MGAL_10B055719 Flotillin in Mytilus galloprovincialis [A0A8B6CV11]

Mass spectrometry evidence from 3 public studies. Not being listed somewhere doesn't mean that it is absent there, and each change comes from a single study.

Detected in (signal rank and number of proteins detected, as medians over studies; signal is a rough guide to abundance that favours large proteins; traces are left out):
gill	no. 180 of 3600 (1 study)
hemocytes	no. 210 of 1100 (1 study)
oocytes	no. 1000 of 2700 (1 study)